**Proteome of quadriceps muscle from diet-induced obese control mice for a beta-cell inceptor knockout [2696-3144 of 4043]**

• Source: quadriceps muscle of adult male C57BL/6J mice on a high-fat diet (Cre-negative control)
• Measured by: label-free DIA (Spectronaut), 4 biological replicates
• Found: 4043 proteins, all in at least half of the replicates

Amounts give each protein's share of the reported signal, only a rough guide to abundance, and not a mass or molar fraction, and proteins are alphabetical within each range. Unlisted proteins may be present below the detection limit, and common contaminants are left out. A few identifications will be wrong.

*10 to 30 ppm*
• Medium-chain acyl-CoA ligase ACSF2, mitochondrial (Acsf2)
• Uncharacterized aarF domain-containing protein kinase 5 (Adck5)
• Alpha-2-HS-glycoprotein (Ahsg)
• AKT-interacting protein (Aktip)
• Amphiphysin (Amph)
• AP-3 complex subunit beta-1 (Ap3b1)
• ADP-ribosylation factor-like protein 3 (Arl3)
• Ankyrin repeat and SOCS box protein 5 (Asb5)
• Bridge-like lipid transfer protein family member 1 (Bltp1)
• Complement C1s-1 subcomponent (C1s1)
• Cullin-associated NEDD8-dissociated protein 1 (Cand1)
• Coiled-coil domain-containing protein 93 (Ccdc93)
• Cell division cycle 5-like protein (Cdc5l)
• Isoform of Q91VN4, MICOS complex subunit Mic25 (Chchd6)
• Calcineurin B homologous protein 1 (Chp1)
• Tetranectin (Clec3b)
• Chloride intracellular channel protein 6 (Clic6)
• Isoform of O08585, Clathrin light chain (Clta)
• COMM domain-containing protein 3 (Commd3)
• Cytochrome c oxidase copper chaperone (Cox17)
• ATP-dependent RNA helicase DDX42 (Ddx42)
• Deoxyhypusine synthase (Dhps)
• ATP-dependent RNA helicase DHX30 (Dhx30)
• Dimethylglycine dehydrogenase, mitochondrial (Dmgdh)
• Developmentally-regulated GTP-binding protein 2 (Drg2)
• 116 kDa U5 small nuclear ribonucleoprotein component (Eftud2)
• Eukaryotic translation initiation factor 2 subunit 2 (Eif2s2)
• Eukaryotic translation initiation factor 3 subunit G (Eif3g)
• Transcription and mRNA export factor ENY2 (Eny2)
• FAS-associated factor 2 (Faf2)
• Ketosamine-3-kinase (Fn3krp)
• Alpha-(1,6)-fucosyltransferase (Fut8)
• Gm20547 readthrough, C3/C5 convertase (Gm20547)
• Guanine nucleotide-binding protein G(I)/G(S)/G(O) subunit gamma-7 (Gng7)
• Vesicle transport protein GOT1B (Golt1b)
• E3 ubiquitin-protein ligase HECTD1 (Hectd1)
• Isoform of Q61316, Heat shock 70 kDa protein 4 (Hspa4)
• Interleukin-1 receptor accessory protein (Il1rap)
• Phosphatidylinositol 3,4,5-trisphosphate 5-phosphatase 2 (Inppl1)
• Isoform of Q8R0S2, SEC7 domain-containing protein (Iqsec1)
• Immunity-related GTPase family Q protein (Irgq)
• Iron-sulfur cluster assembly 1 homolog, mitochondrial (Isca1)
• Influenza virus NS1A-binding protein homolog (Ivns1abp)
• Junctional sarcoplasmic reticulum protein 1 (Jsrp1)
• Isoform of O88448, Kinesin light chain (Klc2)
• Kelch-like protein 22 (Klhl22)
• Leucine-rich repeat-containing protein 59 (Lrrc59)
• Complex III assembly factor LYRM7 (Lyrm7)
• Isoform of P97820, Mitogen-activated protein kinase kinase kinase kinase 4 (Map4k4)
• C-Jun-amino-terminal kinase-interacting protein 3 (Mapk8ip3)
• Mannose-P-dolichol utilization defect 1 protein (Mpdu1)
• Large ribosomal subunit protein mL38 (Mrpl38)
• Small ribosomal subunit protein mS31 (Mrps31)
• Methionine-R-sulfoxide reductase B1 (Msrb1)
• Isoform of P46735, Myo1b protein (Myo1b)
• Nck-associated protein 1 (Nckap1)
• NCK-interacting protein with SH3 domain (Nckipsd)
• Adaptin ear-binding coat-associated protein 2 (Necap2)
• Neuralized-like protein 2 (Neurl2)
• Nucleophosmin (Npm1)
• 5'(3')-deoxyribonucleotidase, cytosolic type (Nt5c)
• Cytosolic Fe-S cluster assembly factor NUBP2 (Nubp2)
• Nuclear pore complex protein Nup133 (Nup133)
• Nucleoporin Nup43 (Nup43)
• Putative monooxygenase p33MONOX (P33monox)
• Palladin (Palld)
• Pterin-4-alpha-carbinolamine dehydratase (Pcbd1)
• 3',5'-cyclic-AMP phosphodiesterase 4A (Pde4a)
• Isoform of Q922R8, Protein disulfide-isomerase A6 (Pdia6)
• Sister chromatid cohesion protein PDS5 homolog B (Pds5b)
• PGC-1 and ERR-induced regulator in muscle protein 1 (Perm1)
• 1-phosphatidylinositol 4,5-bisphosphate phosphodiesterase delta-1 (Plcd1)
• Calcium-independent phospholipase A2-gamma (Pnpla8)
• GDP-fucose protein O-fucosyltransferase 2 (Pofut2)
• Protoporphyrinogen oxidase (Ppox)
• Proteasome subunit beta type-10 (Psmb10)
• RNA binding protein fox-1 homolog 2 (Rbfox2)
• Raftlin (Rftn1)
• 2-iminobutanoate/2-iminopropanoate deaminase (Rida)
• E3 ubiquitin-protein ligase RNF14 (Rnf14)
• Ribosomal protein S6 kinase beta-2 (Rps6kb2)
• RNA-splicing ligase RtcB homolog (Rtcb)
• Lysosome membrane protein 2 (Scarb2)
• Signal peptidase complex catalytic subunit SEC11A (Sec11a)
• Solute carrier family 25 member 16 (Slc25a16)
• Mitochondrial nicotinamide adenine dinucleotide transporter SLC25A51 (Slc25a51)
• Mothers against decapentaplegic homolog 4 (Smad4)
• SWI/SNF-related matrix-associated actin-dependent regulator of chromatin subfamily A member 5 (Smarca5)
• Serine/arginine-rich splicing factor 1 (Srsf1)
• Single-stranded DNA-binding protein, mitochondrial (Ssbp1)
• Synapse-associated protein 1 (Syap1)
• Tafazzin (Tafazzin)
• Serine/threonine-protein kinase TAO1 (Taok1)
• Threonine--tRNA ligase, mitochondrial (Tars2)
• Transcription factor EB (Tfeb)
• Thrombospondin-1 (Thbs1)
• THO complex subunit 2 (Thoc2)
• Mitochondrial import inner membrane translocase subunit Tim29 (Timm29)
• Cell cycle control protein 50A (Tmem30a)
• Mechanosensitive cation channel TMEM63B (Tmem63b)
• TOM1-like protein 2 (Tom1l2)
• Torsin-1A-interacting protein 1 (Tor1aip1)
• Transformer-2 protein homolog beta (Tra2b)
• Trafficking protein particle complex subunit 9 (Trappc9)
• Regulator of nonsense transcripts 2 (Upf2)
• Uroporphyrinogen decarboxylase (Urod)
• Ubiquitin carboxyl-terminal hydrolase 39 (Usp39)
• Ubiquitin carboxyl-terminal hydrolase 8 (Usp8)
• Protein VAC14 homolog (Vac14)
• Vesicle-associated membrane protein 7 (Vamp7)
• Vacuolar protein sorting-associated protein 41 homolog (Vps41)
• Serine/threonine-protein kinase VRK1 (Vrk1)
• WASH complex subunit 4 (Washc4)
• Methylosome protein WDR77 (Wdr77)
• WD repeat domain phosphoinositide-interacting protein 2 (Wipi2)
• X-ray repair cross-complementing protein 5 (Xrcc5)

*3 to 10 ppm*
• L-aminoadipate-semialdehyde dehydrogenase-phosphopantetheinyl transferase (Aasdhppt)
• 4-aminobutyrate aminotransferase, mitochondrial (Abat)
• ATP-binding cassette sub-family A member 7 (Abca7)
• Isoform of Q8K4G5, Actin-binding LIM protein 1 (Ablim1)
• Actin-binding Rho-activating protein (Abra)
• Isoform of Q4KML4, Costars domain-containing protein (Abracl)
• Golgi resident protein GCP60 (Acbd3)
• Isoform of Q5XG73, Acyl-CoA-binding domain-containing protein 5 (Acbd5)
• Apoptotic chromatin condensation inducer in the nucleus (Acin1)
• Disintegrin and metalloproteinase domain-containing protein 17 (Adam17)
• Adenylate cyclase type 9 (Adcy9)
• Isoform of Q8BGK2, (Adprhl1)
• ATPase family gene 2 protein homolog A (Afg2a)
• Afamin (Afm)
• 1-acyl-sn-glycerol-3-phosphate acyltransferase epsilon (Agpat5)
• Alkyldihydroxyacetonephosphate synthase, peroxisomal (Agps)
• Isoform of A2ASQ1, Agrin (Agrn)
• A-kinase anchor protein 12 (Akap12)
• Aldo-keto reductase family 1 member D1 (Akr1d1)
• 1,5-anhydro-D-fructose reductase (Akr1e2)
• Aldehyde dehydrogenase family 16 member A1 (Aldh16a1)
• 4-trimethylaminobutyraldehyde dehydrogenase (Aldh9a1)
• UDP-N-acetylglucosamine transferase subunit ALG13 (Alg13)
• Alpha-protein kinase 3 (Alpk3)
• Rabankyrin-5 (Ankfy1)
• Annexin A8 (Anxa8)
• Apoptosis inhibitor 5 (Api5)
• Arfaptin-1 (Arfip1)
• Ankyrin repeat and SOCS box protein 10 (Asb10)
• Tether containing UBX domain for GLUT4 (Aspscr1)
• Arginyl-tRNA--protein transferase 1 (Ate1)
• Sodium/potassium-transporting ATPase subunit beta-3 (Atp1b3)
• Isoform of O35143, ATP synthase F1 subunit epsilon (Atpif1)
• Ataxin-2-like protein (Atxn2l)
• Beta-2-microglobulin (B2m)
• Beta-1,3-glucosyltransferase (B3glct)
• Protein bicaudal D homolog 2 (Bicd2)
• BCL2/adenovirus E1B 19 kDa protein-interacting protein 3 (Bnip3)
• Lys-63-specific deubiquitinase BRCC36 (Brcc3)
• Mitotic checkpoint protein BUB3 (Bub3)
• Complement component C9 (C9)
• Voltage-dependent calcium channel subunit alpha-2/delta-2 (Cacna2d2)
• PAT complex subunit CCDC47 (Ccdc47)
• Copper chaperone for superoxide dismutase (Ccs)
• CMRF35-like molecule 9 (Cd300lg)
• Hematopoietic progenitor cell antigen CD34 (Cd34)
• Isoform of Q61735, Integrin-associated protein (Cd47)
• CD99 antigen-like protein 2 (Cd99l2)
• Hsp90 co-chaperone Cdc37-like 1 (Cdc37l1)
• Cyclin-dependent kinase inhibitor 1B (Cdkn1b)
• Phosphatidate cytidylyltransferase 2 (Cds2)
• Centromere protein V (Cenpv)
• Centrosomal protein of 131 kDa (Cep131)
• Centrosomal protein of 170 kDa (Cep170)
• Choline/ethanolaminephosphotransferase 1 (Cept1)
• Coiled-coil-helix-coiled-coil-helix domain-containing protein 5 (Chchd5)
• Cytosolic iron-sulfur assembly component 3 (Ciao3)
• Citron Rho-interacting kinase (Cit)
• Clathrin light chain B (Cltb)
• Cap-specific mRNA (nucleoside-2'-O-)-methyltransferase 1 (Cmtr1)
• CCR4-NOT transcription complex subunit 1 (Cnot1)
• Collagen alpha-1(XIV) chain (Col14a1)
• COMM domain-containing protein 9 (Commd9)
• Isoform of O88545, COP9 signalosome complex subunit 6 (Cops6)
• Cytochrome c oxidase subunit 8B, mitochondrial (Cox8b)
• Macrophage colony-stimulating factor 1 receptor (Csf1r)
• Catenin beta-1 (Ctnnb1)
• Procathepsin L (Ctsl)
• Cytoplasmic tRNA 2-thiolation protein 2 (Ctu2)
• Cullin-4B (Cul4b)
• NADPH oxidase 2 (Cybb)
• Cytoplasmic FMR1-interacting protein 1 (Cyfip1)
• Cytoglobin (Cygb)
• Cytochrome P450 20A1 (Cyp20a1)
• Lanosterol 14-alpha demethylase (Cyp51a1)
• Disheveled-associated activator of morphogenesis 1 (Daam1)
• DAZ-associated protein 1 (Dazap1)
• Drebrin-like protein (Dbnl)
• Dynactin subunit 5 (Dctn5)
• DENN domain-containing protein 4C (Dennd4c)
• DEP domain-containing mTOR-interacting protein (Deptor)
• Deoxyribose-phosphate aldolase (Dera)
• 7-dehydrocholesterol reductase (Dhcr7)
• Dehydrogenase/reductase SDR family member 1 (Dhrs1)
• ATP-dependent DNA/RNA helicase DHX36 (Dhx36)
• DIS3-like exonuclease 2 (Dis3l2)
• Disks large homolog 1 (Dlg1)
• Dynein axonemal assembly factor 5 (Dnaaf5)
• DnaJ homolog subfamily A member 1 (Dnaja1)
• DnaJ homolog subfamily B member 11 (Dnajb11)
• DnaJ homolog subfamily C member 10 (Dnajc10)
• J domain-containing protein (Dnajc13)
• DnaJ homolog subfamily C member 2 (Dnajc2)
• Dipeptidyl peptidase 2 (Dpp7)
• Extracellular matrix protein 1 (Ecm1)
• Early endosome antigen 1 (Eea1)
• Elongation factor-like GTPase 1 (Efl1)
• Peroxisomal bifunctional enzyme (Ehhadh)
• Eukaryotic translation initiation factor 4B (Eif4b)
• ELKS/Rab6-interacting/CAST family member 1 (Erc1)
• Endoplasmic reticulum lectin 1 (Erlec1)
• Erlin-1 (Erlin1)
• Exocyst complex component 5 (Exoc5)
• Phenylalanine--tRNA ligase, mitochondrial (Fars2)
• Fibulin-1 (Fbln1)
• Adrenodoxin, mitochondrial (Fdx1)
• Protein FRG1 (Frg1)
• Phospholemman (Fxyd1)
• Guanidinoacetate N-methyltransferase (Gamt)
• Glutamine amidotransferase-like class 1 domain-containing protein 1 (Gatd1)
• Golgi-specific brefeldin A-resistance guanine nucleotide exchange factor 1 (Gbf1)
• Guanylate-binding protein 7 (Gbp7)
• Glutamate--cysteine ligase catalytic subunit (Gclc)
• Glycine N-acyltransferase (Glyat)
• Bifunctional UDP-N-acetylglucosamine 2-epimerase/N-acetylmannosamine kinase (Gne)
• Golgi-associated PDZ and coiled-coil motif-containing protein (Gopc)
• Golgi SNAP receptor complex member 1 (Gosr1)
• Glycerol-3-phosphate acyltransferase 1, mitochondrial (Gpam)
• Glypican-4 (Gpc4)
• Protein GPR107 (Gpr107)
• Glycogen synthase kinase-3 alpha (Gsk3a)
• tRNA-queuosine alpha-mannosyltransferase (Gtdc1)
• Histone H3.3C (H3-5/H3-3a)
• Host cell factor 1 (Hcfc1)
• Hepatoma-derived growth factor (Hdgf)
• Haloacid dehalogenase-like hydrolase domain-containing protein 3 (Hdhd3)
• HECT and RLD domain-containing E3 ubiquitin protein ligase family member 1 (Herc1)
• Hexosaminidase D (Hexd)
• Heterochromatin protein 1-binding protein 3 (Hp1bp3)
• Heat shock 70 kDa protein 4L (Hspa4l)
• Inhibitor of Bruton tyrosine kinase (Ibtk)
• Ig-like domain-containing protein (Ighv8-12)
• Interleukin enhancer-binding factor 2 (Ilf2)
• Isoform of Q9EPW0, Phosphatidylinositol-3,4-bisphosphate 4-phosphatase (Inpp4a)
• Importin-13 (Ipo13)
• Insulin receptor substrate 1 (Irs1)
• Isochorismatase domain-containing protein 2A (Isoc2a)
• Integrin alpha-4 (Itga4)
• Integrin beta-5 (Itgb5)
• Junctional cadherin 5-associated protein (Jcad)
• Plasma kallikrein (Klkb1)
• Ragulator complex protein LAMTOR3 (Lamtor3)
• Delta(14)-sterol reductase LBR (Lbr)
• LIM domain and actin-binding protein 1 (Lima1)
• Protein lin-7 homolog C (Lin7c)
• Hormone-sensitive lipase (Lipe)
• Lamin-B1 (Lmnb1)
• Serine/threonine-protein kinase LMTK3 (Lmtk3)
• LYR motif-containing protein 4 (Lyrm4)
• Lymphatic vessel endothelial hyaluronic acid receptor 1 (Lyve1)
• Dolichyl-diphosphooligosaccharide--protein glycosyltransferase subunit MAGT1 (Magt1)
• m-AAA protease-interacting protein 1, mitochondrial (Maip1)
• Alpha-mannosidase 2x (Man2a2)
• Microtubule-associated protein RP/EB family member 1 (Mapre1)
• MAP/microtubule affinity-regulating kinase 3 (Mark3)
• Microtubule-associated serine/threonine-protein kinase 4 (Mast4)
• Cell surface glycoprotein MUC18 (Mcam)
• Hepatocyte growth factor receptor (Met)
• MICOS complex subunit MIC13 (Micos13)
• Ubiquitin carboxyl-terminal hydrolase MINDY-1 (Mindy1)
• MOB kinase activator 2 (Mob2)
• Molybdopterin synthase catalytic subunit (Mocs2)
• Motile sperm domain-containing protein 1 (Mospd1)
• Large ribosomal subunit protein bL12m (Mrpl12)
• Large ribosomal subunit protein mL41 (Mrpl41)
• Large ribosomal subunit protein mL42 (Mrpl42)
• Small ribosomal subunit protein mS40 (Mrps18b)
• Mitochondrial carrier homolog 1 (Mtch1)
• Exosome RNA helicase MTR4 (Mtrex)
• Musculoskeletal embryonic nuclear protein 1 (Mustn1)
• c-Myc-binding protein (Mycbp)
• Myosin light polypeptide 6 (Myl6)
• Unconventional myosin-Va (Myo5a)
• SOSS complex subunit B1 (Nabp2)
• Nuclear cap-binding protein subunit 1 (Ncbp1)
• Neurofilament light polypeptide (Nefl)
• Neurofilament medium polypeptide (Nefm)
• Serine/threonine-protein kinase Nek3 (Nek3)
• Neurolysin, mitochondrial (Nln)
• Nicotinamide/nicotinic acid mononucleotide adenylyltransferase 1 (Nmnat1)
• NPC intracellular cholesterol transporter 2 (Npc2)
• 5'(3')-deoxyribonucleotidase, mitochondrial (Nt5m)
• Nuclear pore complex protein Nup160 (Nup160)
• Prolyl 3-hydroxylase OGFOD1 (Ogfod1)
• Oxysterol-binding protein-related protein 6 (Osbpl6)
• tRNA N6-adenosine threonylcarbamoyltransferase (Osgep)
• Ubiquitin thioesterase otulin (Otulin)
• Paralemmin-1 (Palm)
• Mitochondrial import inner membrane translocase subunit TIM16 (Pam16)
• Bifunctional 3'-phosphoadenosine 5'-phosphosulfate synthase 2 (Papss2)
• Presenilin-associated rhomboid-like protein, mitochondrial (Parl)
• Poly(A)-specific ribonuclease PARN (Parn)
• Pericentriolar material 1 protein (Pcm1)
• Proliferating cell nuclear antigen (Pcna)
• Procollagen C-endopeptidase enhancer 1 (Pcolce)
• Programmed cell death protein 4 (Pdcd4)
• Platelet-derived growth factor receptor beta (Pdgfrb)
• PDZ and LIM domain protein 4 (Pdlim4)
• 3-phosphoinositide-dependent protein kinase 1 (Pdpk1)
• Chronophin (Pdxp)
• GPI inositol-deacylase (Pgap1)
• Phosphopentomutase (Pgm2)
• Phosphatidylinositol 4-kinase beta (Pi4kb)
• PTB-containing, cubilin and LRP1-interacting protein (Pid1)
• Pirin (Pir)
• Serine/threonine-protein kinase N1 (Pkn1)
• Perilipin-1 (Plin1)
• Plastin-3 (Pls3)
• Plexin-A1 (Plxna1)
• GDP-fucose protein O-fucosyltransferase 1 (Pofut1)
• Protein O-linked-mannose beta-1,4-N-acetylglucosaminyltransferase 2 (Pomgnt2)
• Periostin (Postn)
• Peptidyl-prolyl cis-trans isomerase C (Ppic)
• Bone marrow proteoglycan (Prg2)
• Protein kinase C beta type (Prkcb)
• Mitochondrial ribonuclease P catalytic subunit (Prorp)
• Pre-mRNA-splicing factor 18 (Prpf18)
• Protein PRRC2A (Prrc2a)
• Proteasome inhibitor PI31 subunit (Psmf1)
• Proteasome assembly chaperone 1 (Psmg1)
• Polypyrimidine tract-binding protein 3 (Ptbp3)
• Pseudouridylate synthase 7 homolog (Pus7)
• Pyrroline-5-carboxylate reductase 3 (Pycr3)
• Isoform of Q8R361, Rab11 family-interacting protein 5 (Rab11fip5)
• Ras-related protein Rab-31 (Rab31)
• Ras-related protein Rab-35 (Rab35)
• Rab3 GTPase-activating protein non-catalytic subunit (Rab3gap2)
• Ras-related protein Rab-9A (Rab9a)
• Rab9 effector protein with kelch motifs (Rabepk)
• Rab GTPase-activating protein 1 (Rabgap1)
• RAF proto-oncogene serine/threonine-protein kinase (Raf1)
• RNA guanine-N7 methyltransferase activating subunit (Ramac)
• Ran-binding protein 3 (Ranbp3)
• Pre-mRNA-splicing factor RBM22 (Rbm22)
• RNA-binding protein 3 (Rbm3)
• RNA-binding protein 8A (Rbm8a)
• Retinol dehydrogenase 14 (Rdh14)
• Regulator of cell cycle RGCC (Rgcc)
• Rho-related GTP-binding protein RhoB (Rhob)
• E3 ubiquitin-protein ligase RNF126 (Rnf126)
• E3 ubiquitin-protein ligase RNF181 (Rnf181)
• Ribosomal protein eL22-like 1 (Rpl22l1)
• Ribosomal protein S6 kinase alpha-1 (Rps6ka1)
• Pseudouridylate synthase RPUSD4, mitochondrial (Rpusd4)
• Ras-related GTP-binding protein D (Rragd)
• Protein S100-A6 (S100a6)
• Stearoyl-CoA desaturase 2 (Scd2)
• Sec1 family domain-containing protein 2 (Scfd2)
• Retinoid-inducible serine carboxypeptidase (Scpep1)
• Isoform of Q3U2P1, Protein transport protein Sec24A (Sec24a)
• Protein adenylyltransferase SelO, mitochondrial (Selenoo)
• Isoform of Q8CHH9, Septin-type G domain-containing protein (Septin8)
• Splicing factor 3A subunit 3 (Sf3a3)
• Sphingosine-1-phosphate phosphatase 1 (Sgpp1)
• Endophilin-A1 (Sh3gl2)
• Sialate O-acetylesterase (Siae)
• Serine/threonine-protein kinase SIK3 (Sik3)
• Nucleotide exchange factor SIL1 (Sil1)
• Signal-induced proliferation-associated protein 1 (Sipa1)
• NAD-dependent protein lipoamidase sirtuin-4, mitochondrial (Sirt4)
• Superkiller complex protein 3 (Skic3)
• Mitochondrial thiamine pyrophosphate carrier (Slc25a19)
• Solute carrier family 2, facilitated glucose transporter member 1 (Slc2a1)
• Large neutral amino acids transporter small subunit 3 (Slc43a1)
• Isoform of O88343, Anion exchange protein (Slc4a4)
• Schlafen family member 5 (Slfn5)
• SWI/SNF-related matrix-associated actin-dependent regulator of chromatin subfamily A member 2 (Smarca2)
• Acid sphingomyelinase-like phosphodiesterase 3b (Smpdl3b)
• Smoothelin-like protein 1 (Smtnl1)
• Vacuolar-sorting protein SNF8 (Snf8)
• Small nuclear ribonucleoprotein Sm D3 (Snrpd3)
• Isoform of Q91ZR2, Sorting nexin (Snx18)
• Sorting nexin-4 (Snx4)
• SPARC (Sparc)
• Sphingosine kinase 2 (Sphk2)
• Spondin-1 (Spon1)
• Sarcalumenin (Srl)
• Serine racemase (Srr)
• FACT complex subunit SSRP1 (Ssrp1)
• Serine/threonine-protein kinase 38 (Stk38)
• Striatin-interacting protein 1 (Strip1)
• Syntaxin-18 (Stx18)
• Small ubiquitin-related modifier 3 (Sumo3)
• Symplekin (Sympk)
• Nesprin-1 (Syne1)
• Synaptotagmin-5 (Syt5)
• E3 ubiquitin-protein ligase synoviolin (Syvn1)
• TBC1 domain family member 8B (Tbc1d8b)
• Tubulin-specific chaperone D (Tbcd)
• Treacle protein (Tcof1)
• Thymocyte nuclear protein 1 (Thyn1)
• Mitochondrial import inner membrane translocase subunit TIM50 (Timm50)
• Mitochondrial import inner membrane translocase subunit Tim8 A (Timm8a1)
• Metalloproteinase inhibitor 3 (Timp3)
• Transmembrane 9 superfamily member 2 (Tm9sf2)
• Calcium load-activated calcium channel (Tmco1)
• Transmembrane emp24 domain-containing protein 2 (Tmed2)
• Transmembrane protein 161A (Tmem161a)
• Transmembrane protein 254 (Tmem254)
• Transmembrane protein 256 (Tmem256)
• Thymosin beta-4 (Tmsb4x)
• Transportin-2 (Tnpo2)
• Transportin-3 (Tnpo3)
• DNA topoisomerase 3-beta-1 (Top3b)
• Torsin-1A-interacting protein 2 (Tor1aip2)
• Trafficking protein particle complex subunit 2 (Trappc2)
• TP53-regulated inhibitor of apoptosis 1 (Triap1)
• Tripartite motif-containing protein 3 (Trim3)
• E3 ubiquitin-protein ligase TRIM47 (Trim47)
• Hamartin (Tsc1)
• Tetratricopeptide repeat protein 38 (Ttc38)
• Tubulin beta-5 chain (Tubb5)
• Ubiquitin-like modifier-activating enzyme 7 (Uba7)
• Ubiquitin-conjugating enzyme E2 H (Ube2h)
• Ubiquitin domain-containing protein UBFD1 (Ubfd1)
• UBX domain-containing protein 6 (Ubxn6)
• UDP-glucuronosyltransferase (Ugt1a5)
• Vezatin (Vezt)
• Vacuolar protein sorting-associated protein 45 (Vps45)
• Vacuolar protein sorting-associated protein 53 homolog (Vps53)
• von Willebrand factor A domain-containing protein 1 (Vwa1)
• WW domain-binding protein 2 (Wbp2)
• WD repeat-containing protein 37 (Wdr37)
• WD repeat-containing protein 43 (Wdr43)
• WD repeat domain phosphoinositide-interacting protein 4 (Wdr45)
• WD repeat-containing protein 82 (Wdr82)
• Tyrosine--tRNA ligase, mitochondrial (Yars2)
• 14-3-3 protein theta (Ywhaq)
• Zinc finger and BTB domain-containing protein 20 (Zbtb20)
• Zinc finger X-chromosomal protein (Zfx)
• Zinc finger protein 330 (Znf330)
• Zinc-regulated GTPase metalloprotein activator 1 (Zng1)
• Isoform of Q5SSH7, Zinc finger ZZ-type and EF-hand domain-containing protein 1 (Zzef1)